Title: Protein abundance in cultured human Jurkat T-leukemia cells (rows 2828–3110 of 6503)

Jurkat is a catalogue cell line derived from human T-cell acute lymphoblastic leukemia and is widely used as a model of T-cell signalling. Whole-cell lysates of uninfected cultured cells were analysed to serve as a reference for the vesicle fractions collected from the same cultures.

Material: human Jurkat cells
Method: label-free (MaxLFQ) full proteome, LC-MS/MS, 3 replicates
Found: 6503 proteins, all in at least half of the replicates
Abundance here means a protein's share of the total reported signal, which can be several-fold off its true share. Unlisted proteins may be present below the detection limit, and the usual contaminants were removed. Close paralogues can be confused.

Gene name	Protein name	Abundance (ppm)	Seen in
IPO11	Importin-11	29	3/3
COMMD9	COMM domain-containing protein 9	29	3/3
HEATR3	HEAT repeat-containing protein 3	29	3/3
LDAH	Lipid droplet-associated hydrolase	29	3/3
DMAP1	DNA methyltransferase 1-associated protein 1	28	3/3
UPF2	Regulator of nonsense transcripts 2	28	3/3
NDUFAF2	NADH dehydrogenase [ubiquinone] 1 alpha subcomplex assembly factor 2	28	3/3
HDAC2	Histone deacetylase 2	28	3/3
TP53RK	EKC/KEOPS complex subunit TP53RK	28	3/3
CROCC	Rootletin	28	3/3
RAB3D	Ras-related protein Rab-3D	28	3/3
MSMO1	Methylsterol monooxygenase 1	28	3/3
GNA13	Guanine nucleotide-binding protein subunit alpha-13	28	3/3
CHAF1A	Chromatin assembly factor 1 subunit A	28	3/3
WDR33	pre-mRNA 3' end processing protein WDR33	28	3/3
GNL3L	Guanine nucleotide-binding protein-like 3-like protein	28	3/3
SRPRA	Signal recognition particle receptor subunit alpha	28	3/3
BRD1	Bromodomain-containing protein 1	28	3/3
NDUFB3	NADH dehydrogenase [ubiquinone] 1 beta subcomplex subunit 3	28	3/3
HPCAL1	Hippocalcin-like protein 1	28	3/3
CNOT2	CCR4-NOT transcription complex subunit 2	28	3/3
BRD8	Bromodomain-containing protein 8	28	3/3
TRABD	TraB domain-containing protein	28	3/3
ATP6AP1	V-type proton ATPase subunit S1	28	3/3
DNAJB12	DnaJ homolog subfamily B member 12	28	3/3
MED13	Mediator of RNA polymerase II transcription subunit 13	28	3/3
RBM33	RNA-binding protein 33	28	3/3
NDUFAF3	NADH dehydrogenase [ubiquinone] 1 alpha subcomplex assembly factor 3	28	3/3
CCNA2	Cyclin-A2	28	3/3
ALKBH5	RNA demethylase ALKBH5	28	3/3
STX5	Syntaxin-5	28	3/3
GMPPB	Mannose-1-phosphate guanylyltransferase catalytic subunit beta	28	3/3
METTL16	RNA N(6)-adenosine-methyltransferase METTL16	28	3/3
NARS2	Asparaginyl-tRNA synthetase	28	3/3
KDM3A	Lysine-specific demethylase 3A	28	3/3
SAFB2	Scaffold attachment factor B2	28	3/3
GSK3A	Glycogen synthase kinase-3 alpha	28	3/3
ELF1	ETS-related transcription factor Elf-1	28	3/3
RIPK1	Receptor-interacting serine/threonine-protein kinase 1	28	3/3
PTP4A2	Protein tyrosine phosphatase type IVA 2	28	3/3
UIMC1	BRCA1-A complex subunit RAP80	28	3/3
RBM6	RNA-binding protein 6	28	3/3
AK6	Adenylate kinase isoenzyme 6	28	3/3
TPP1	Tripeptidyl-peptidase 1	28	3/3
SPTLC2	Serine palmitoyltransferase 2	28	3/3
ORC4	Origin recognition complex subunit 4	28	3/3
ANKLE2	Ankyrin repeat and LEM domain-containing protein 2	28	3/3
ASCC3	Activating signal cointegrator 1 complex subunit 3	28	3/3
RHOT1	Mitochondrial Rho GTPase 1	28	3/3
TRBV12-3/TRBV12-4	T cell receptor beta variable 12-3	28	3/3
LRRFIP2	Leucine-rich repeat flightless-interacting protein 2	28	3/3
CLPTM1L	Lipid scramblase CLPTM1L	28	3/3
RAB3GAP2	Rab3 GTPase-activating protein non-catalytic subunit	28	3/3
LNPK	Endoplasmic reticulum junction formation protein lunapark	28	3/3
BPHL	Serine hydrolase BPHL	28	3/3
UBE2L6	Ubiquitin/ISG15-conjugating enzyme E2 L6	28	3/3
CASP7	Caspase-7	28	3/3
NUP35	Nucleoporin NUP35	28	3/3
EP400	E1A-binding protein p400	28	3/3
CRLF3	Cytokine receptor-like factor 3	28	3/3
TMED3	Transmembrane emp24 domain-containing protein 3	28	3/3
NOP10	H/ACA ribonucleoprotein complex subunit 3	28	3/3
FGD3	FYVE, RhoGEF and PH domain-containing protein 3	28	3/3
PAK1IP1	p21-activated protein kinase-interacting protein 1	28	3/3
OSBPL11	Oxysterol-binding protein-related protein 11	28	3/3
CD59	CD59 glycoprotein	28	3/3
CHMP2B	Charged multivesicular body protein 2b	28	3/3
INTS4	Integrator complex subunit 4	28	3/3
WDR89	WD repeat-containing protein 89	28	3/3
P3H1	Prolyl 3-hydroxylase 1	28	3/3
NRBP1	Nuclear receptor-binding protein	27	3/3
RAB3GAP1	Rab3 GTPase-activating protein catalytic subunit	27	3/3
CSNK1E	Casein kinase I isoform epsilon	27	3/3
SARS2	Serine--tRNA ligase, mitochondrial	27	3/3
ALAD	Delta-aminolevulinic acid dehydratase	27	3/3
TRAV8-2/TRAV8-4	T cell receptor alpha variable 8-2	27	3/3
NACC1	Nucleus accumbens-associated protein 1	27	3/3
MRPL14	Large ribosomal subunit protein uL14m	27	3/3
STK10	Serine/threonine-protein kinase 10	27	3/3
HTT	Huntingtin	27	3/3
RAP2B	Ras-related protein Rap-2b	27	3/3
TTC9C	Tetratricopeptide repeat protein 9C	27	3/3
C1orf174	UPF0688 protein C1orf174	27	3/3
EML2	Echinoderm microtubule-associated protein-like 2	27	3/3
IKZF2	Zinc finger protein Helios	27	3/3
PPOX	Protoporphyrinogen oxidase	27	3/3
CHEK2	Serine/threonine-protein kinase Chk2	27	3/3
PPP1R2	Protein phosphatase inhibitor 2	27	3/3
ARL2BP	ADP-ribosylation factor-like protein 2-binding protein	27	3/3
EPS15	Epidermal growth factor receptor substrate 15	27	3/3
ATP6V1F	V-type proton ATPase subunit F	27	3/3
MOB3A	MOB kinase activator 3A	27	3/3
QNG1	Queuosine 5'-phosphate N-glycosylase/hydrolase	27	3/3
UBR2	E3 ubiquitin-protein ligase UBR2	27	3/3
LRWD1	Leucine-rich repeat and WD repeat-containing protein 1	27	3/3
VPS8	Vacuolar protein sorting-associated protein 8 homolog	27	3/3
KIF20A	Kinesin-like protein KIF20A	27	3/3
CD2BP2	CD2 antigen cytoplasmic tail-binding protein 2	27	3/3
GLB1	Beta-galactosidase	27	3/3
PIGS	GPI-anchor transamidase component PIGS	27	3/3
ZNF451	E3 SUMO-protein ligase ZNF451	27	3/3
RNF181	E3 ubiquitin-protein ligase RNF181	27	3/3
NDUFS7	NADH dehydrogenase [ubiquinone] iron-sulfur protein 7, mitochondrial	27	3/3
C2CD5	C2 domain-containing protein 5	27	3/3
EGLN1	Egl nine homolog 1	27	3/3
CCDC93	Coiled-coil domain-containing protein 93	27	3/3
PIK3C2A	Phosphatidylinositol 4-phosphate 3-kinase C2 domain-containing subunit alpha	27	3/3
TOE1	Target of EGR1 protein 1	27	3/3
CRYZL1	Quinone oxidoreductase-like protein 1	27	3/3
COMMD10	COMM domain-containing protein 10	27	3/3
SLC4A7	Sodium bicarbonate cotransporter 3	27	3/3
TTF2	Transcription termination factor 2	27	3/3
SAMD9	Sterile alpha motif domain-containing protein 9	27	3/3
MTF2	Metal-response element-binding transcription factor 2	27	3/3
EPDR1	Mammalian ependymin-related protein 1	27	3/3
ZNF48	Zinc finger protein 48	27	2/3
CTSA	Lysosomal protective protein	27	3/3
ORC2	Origin recognition complex subunit 2	27	3/3
SYK	Tyrosine-protein kinase SYK	27	3/3
RIDA	2-iminobutanoate/2-iminopropanoate deaminase	27	3/3
COG7	Conserved oligomeric Golgi complex subunit 7	27	3/3
DIDO1	Death-inducer obliterator 1	27	3/3
MRPL48	Large ribosomal subunit protein mL48	27	3/3
PPHLN1	Periphilin-1	27	3/3
DDX49	Probable ATP-dependent RNA helicase DDX49	27	3/3
GGA1	ADP-ribosylation factor-binding protein GGA1	27	3/3
MACROD1	ADP-ribose glycohydrolase MACROD1	27	3/3
BAZ1A	Bromodomain adjacent to zinc finger domain protein 1A	26	3/3
IAH1	Isoamyl acetate-hydrolyzing esterase 1 homolog	26	3/3
RBBP9	Serine hydrolase RBBP9	26	3/3
OXSM	3-oxoacyl-[acyl-carrier-protein] synthase, mitochondrial	26	3/3
TTC27	Tetratricopeptide repeat protein 27	26	3/3
ACTR5	Actin-related protein 5	26	3/3
CUX1	Homeobox protein cut-like 1	26	3/3
KDM2A	Lysine-specific demethylase 2A	26	3/3
KCMF1	E3 ubiquitin-protein ligase KCMF1	26	3/3
CCDC90B	Coiled-coil domain-containing protein 90B, mitochondrial	26	3/3
SEC11A	Signal peptidase complex catalytic subunit SEC11A	26	3/3
IMP4	U3 small nucleolar ribonucleoprotein protein IMP4	26	3/3
FNBP4	Formin-binding protein 4	26	3/3
ERLIN1	Erlin-1	26	3/3
ITGAL	Integrin alpha-L	26	3/3
RSBN1	Lysine-specific demethylase 9	26	3/3
EIF2B4	Translation initiation factor eIF2B subunit delta	26	3/3
PURB	Transcriptional regulator protein Pur-beta	26	3/3
VPS33B	Vacuolar protein sorting-associated protein 33B	26	3/3
TRAPPC6B	Trafficking protein particle complex subunit 6B	26	3/3
MOB4	MOB-like protein phocein	26	3/3
RCL1	RNA 3'-terminal phosphate cyclase-like protein	26	3/3
COMMD4	COMM domain-containing protein 4	26	3/3
NDUFA12	NADH dehydrogenase [ubiquinone] 1 alpha subcomplex subunit 12	26	3/3
AGPAT5	1-acyl-sn-glycerol-3-phosphate acyltransferase epsilon	26	3/3
XPC	DNA repair protein complementing XP-C cells	26	3/3
SH3GL1	Endophilin-A2	26	3/3
TMF1	TATA element modulatory factor	26	3/3
DNAJC10	DnaJ homolog subfamily C member 10	26	3/3
DERA	Deoxyribose-phosphate aldolase	26	3/3
PRKAB1	5'-AMP-activated protein kinase subunit beta-1	26	3/3
POLR1B	DNA-directed RNA polymerase I subunit RPA2	26	3/3
PRPF39	Pre-mRNA-processing factor 39	26	3/3
DPF2	Zinc finger protein ubi-d4	26	3/3
DR1	Protein Dr1	26	3/3
CLGN	Calmegin	26	3/3
CGN	Cingulin	26	3/3
KIFBP	KIF-binding protein	26	3/3
DNAJC5	DnaJ homolog subfamily C member 5	26	3/3
PSPH	Phosphoserine phosphatase	26	3/3
MYB	Transcriptional activator Myb	26	3/3
CHID1	Chitinase domain-containing protein 1	26	3/3
RPL7L1	Ribosomal protein uL30-like	26	3/3
MRPL4	Large ribosomal subunit protein uL4m	26	3/3
VAC14	Protein VAC14 homolog	26	3/3
PHKA1	Phosphorylase b kinase regulatory subunit alpha, skeletal muscle isoform	26	3/3
SKA1	SKA complex subunit 1	26	3/3
RNF126	E3 ubiquitin-protein ligase RNF126	26	3/3
HAUS5	HAUS augmin-like complex subunit 5	26	3/3
REXO4	RNA exonuclease 4	25	3/3
MBOAT7	Membrane-bound acylglycerophosphatidylinositol O-acyltransferase MBOAT7	25	3/3
MED16	Mediator of RNA polymerase II transcription subunit 16	25	3/3
VPS18	Vacuolar protein sorting-associated protein 18 homolog	25	3/3
POLR2J/POLR2J3	DNA-directed RNA polymerase II subunit RPB11-a	25	3/3
OXA1L	Mitochondrial inner membrane protein OXA1L	25	3/3
USP16	Ubiquitin carboxyl-terminal hydrolase 16	25	3/3
ZC3HC1	Zinc finger C3HC-type protein 1	25	3/3
NME4	Nucleoside diphosphate kinase, mitochondrial	25	3/3
YRDC	Threonylcarbamoyl-AMP synthase	25	3/3
MRPS6	Small ribosomal subunit protein bS6m	25	3/3
SLAIN2	SLAIN motif-containing protein 2	25	3/3
PRIM1	DNA primase small subunit	25	3/3
USP8	Ubiquitin carboxyl-terminal hydrolase 8	25	3/3
ERI1	3'-5' exoribonuclease 1	25	3/3
BIRC6	Dual E2 ubiquitin-conjugating enzyme/E3 ubiquitin-protein ligase BIRC6	25	3/3
IMP3	U3 small nucleolar ribonucleoprotein protein IMP3	25	3/3
PRKCQ	Protein kinase C theta type	25	3/3
SNRNP27	U4/U6.U5 small nuclear ribonucleoprotein 27 kDa protein	25	3/3
SCAF11	Protein SCAF11	25	3/3
BCL7A	B-cell CLL/lymphoma 7 protein family member A	25	3/3
SQLE	Squalene monooxygenase	25	3/3
RBX1	E3 ubiquitin-protein ligase RBX1	25	3/3
SLC25A22	Mitochondrial glutamate carrier 1	25	3/3
SKAP1	Src kinase-associated phosphoprotein 1	25	3/3
DDX31	ATP-dependent DNA helicase DDX31	25	3/3
SLC2A1	Solute carrier family 2, facilitated glucose transporter member 1	25	3/3
TAP1	Antigen peptide transporter 1	25	3/3
UHRF2	E3 ubiquitin-protein ligase UHRF2	25	3/3
ACSL1	Long-chain-fatty-acid--CoA ligase 1	25	3/3
WDR4	tRNA (guanine-N(7)-)-methyltransferase non-catalytic subunit WDR4	25	3/3
CUTC	Copper homeostasis protein cutC homolog	25	3/3
SLC35B2	Adenosine 3'-phospho 5'-phosphosulfate transporter 1	25	3/3
GET4	Golgi to ER traffic protein 4 homolog	25	3/3
MKRN2	E3 ubiquitin-protein ligase makorin-2	25	3/3
SHPK	Sedoheptulokinase	25	3/3
HAUS6	HAUS augmin-like complex subunit 6	25	3/3
PGGT1B	Geranylgeranyl transferase type-1 subunit beta	25	3/3
EIF4EBP2	Eukaryotic translation initiation factor 4E-binding protein 2	25	3/3
PTK7	Inactive tyrosine-protein kinase 7	25	3/3
KATNAL2	Katanin p60 ATPase-containing subunit A-like 2	25	3/3
CCP110	Centriolar coiled-coil protein of 110 kDa	25	3/3
PALS2	Protein PALS2	25	3/3
CASC3	Protein CASC3	25	3/3
PELP1	Proline-, glutamic acid- and leucine-rich protein 1	25	3/3
MRPS35	Small ribosomal subunit protein mS35	25	3/3
WDR74	WD repeat-containing protein 74	25	3/3
LRSAM1	E3 ubiquitin-protein ligase LRSAM1	25	3/3
SCART1	Scavenger receptor cysteine-rich domain-containing protein SCART1	25	3/3
DPH5	Diphthine methyl ester synthase	25	3/3
SLC25A4	ADP/ATP translocase 1	25	3/3
MMAB	Corrinoid adenosyltransferase MMAB	24	3/3
PDK1	[Pyruvate dehydrogenase (acetyl-transferring)] kinase isozyme 1, mitochondrial	24	3/3
CCZ1/CCZ1B	Vacuolar fusion protein CCZ1 homolog	24	3/3
USP15	Ubiquitin carboxyl-terminal hydrolase 15	24	3/3
DDAH2	Putative hydrolase DDAH2	24	3/3
GHITM	Growth hormone-inducible transmembrane protein	24	3/3
RP2	Protein XRP2	24	3/3
FHL1	Four and a half LIM domains protein 1	24	3/3
NCK1	SH2/SH3 adapter protein NCK1	24	3/3
PDXDC1	Pyridoxal-dependent decarboxylase domain-containing protein 1	24	3/3
MFF	Mitochondrial fission factor	24	3/3
MARK2	Serine/threonine-protein kinase MARK2	24	3/3
NCBP3	Nuclear cap-binding protein subunit 3	24	3/3
SLMAP	Sarcolemmal membrane-associated protein	24	3/3
PARD3	Partitioning defective 3 homolog	24	3/3
MRPL15	Large ribosomal subunit protein uL15m	24	3/3
CNOT11	CCR4-NOT transcription complex subunit 11	24	3/3
VPS35L	VPS35 endosomal protein-sorting factor-like	24	3/3
PSMG3	Proteasome assembly chaperone 3	24	3/3
SEL1L	Protein sel-1 homolog 1	24	3/3
TCF25	Ribosome quality control complex subunit TCF25	24	3/3
CEP350	Centrosome-associated protein 350	24	3/3
LGMN	Legumain	24	3/3
DHX33	ATP-dependent RNA helicase DHX33	24	3/3
CKAP2	Cytoskeleton-associated protein 2	24	3/3
TRMT2A	tRNA (uracil-5-)-methyltransferase homolog A	24	3/3
LANCL2	LanC-like protein 2	24	3/3
HCCS	Holocytochrome c-type synthase	24	3/3
WRN	Bifunctional 3'-5' exonuclease/ATP-dependent helicase WRN	24	3/3
INTS7	Integrator complex subunit 7	24	3/3
EIF4G3	Eukaryotic translation initiation factor 4 gamma 3	24	3/3
PLK1	Serine/threonine-protein kinase PLK1	24	3/3
TDRKH	Tudor and KH domain-containing protein	24	3/3
IFIT5	Interferon-induced protein with tetratricopeptide repeats 5	24	3/3
VIPAS39	Spermatogenesis-defective protein 39 homolog	24	3/3
PLCL1	Inactive phospholipase C-like protein 1	24	3/3
APOOL	MICOS complex subunit MIC27	24	3/3
GOSR1	Golgi SNAP receptor complex member 1	24	3/3
PREPL	Prolyl endopeptidase-like	24	3/3
RAB2B	Ras-related protein Rab-2B	24	3/3
PATL1	Protein PAT1 homolog 1	24	3/3
MRPL53	Large ribosomal subunit protein mL53	24	3/3
UBE2G1	Ubiquitin-conjugating enzyme E2 G1	24	3/3
COQ9	Ubiquinone biosynthesis protein COQ9, mitochondrial	24	3/3
ABHD12	Lysophosphatidylserine lipase ABHD12	24	3/3
CDK12	Cyclin-dependent kinase 12	24	3/3
PJA2	E3 ubiquitin-protein ligase Praja-2	24	3/3
USE1	Vesicle transport protein USE1	24	3/3
CRELD2	Protein disulfide isomerase CRELD2	24	3/3
RBM19	Probable RNA-binding protein 19	24	3/3
DNAJB6	DnaJ homolog subfamily B member 6	24	3/3
PDE6D	Retinal rod rhodopsin-sensitive cGMP 3',5'-cyclic phosphodiesterase subunit delta	24	3/3
CKS1B	Cyclin-dependent kinases regulatory subunit 1	24	3/3
MRPS12	Small ribosomal subunit protein uS12m	24	3/3
WDR55	WD repeat-containing protein 55	24	3/3
MAEA	E3 ubiquitin-protein transferase MAEA	24	3/3